**typA, Large ribosomal subunit assembly factor BipA in Bordetella pertussis [Q7VYR0]**

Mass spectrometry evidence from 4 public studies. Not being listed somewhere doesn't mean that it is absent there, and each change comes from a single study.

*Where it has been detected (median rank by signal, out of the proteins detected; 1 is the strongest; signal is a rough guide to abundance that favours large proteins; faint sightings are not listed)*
- cultured cells; #340 of 1500 (4 studies, 250 to 640)

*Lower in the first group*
- hfq deletion vs wild type, both in iron-replete medium [Bordetella pertussis Tohama I cultured in Steiner-Scholte medium]: 2.5x (n=4)
- hfq deletion vs wild type, both in iron-depleted medium [Bordetella pertussis Tohama I cultured in Steiner-Scholte medium]: 2.4x (n=4)
- iron-depleted vs iron-replete medium, wild type [Bordetella pertussis Tohama I cultured in Steiner-Scholte medium]: 1.6x (n=4)
- iron-depleted vs iron-replete medium, hfq mutant [Bordetella pertussis Tohama I cultured in Steiner-Scholte medium]: 1.6x (n=4)
- JN1 rplN 5'-UTR mutant vs wild type [Bordetella pertussis Tohama I bacterial cells grown in Stainer-Scholte medium]: 1.5x (n=3)